Armadillo repeat-containing protein 12 (Armc12), Mus musculus [Q80X86]

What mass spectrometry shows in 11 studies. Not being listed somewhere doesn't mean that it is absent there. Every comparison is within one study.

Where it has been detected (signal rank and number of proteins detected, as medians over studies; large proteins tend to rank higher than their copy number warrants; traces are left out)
- sperm; rank 1100 of 4600 (2 studies, 750 to 1500)
- testis; rank 1300 of 4400 (6 studies, 310 to 2500)
- round spermatids; rank 2600 of 5200 (1 study)

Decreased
- human aromatase overexpression (AROM+) vs wild type [testis of 11-month-old male mice]: 3× (n=3)
- Mov10l1 conditional knockout vs littermate control [testes of adult mice]: 15× (n=5)
- NHWD870 (4 mg/kg, 3 weeks) vs untreated [testis of six-week-old male C57 mice]: 1.5× (n=3)

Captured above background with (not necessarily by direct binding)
- FLAG knock-in pull-down vs control pull-down [anti-FLAG pull-downs from testis of adult mice]: quantified only in FLAG knock-in (n=2)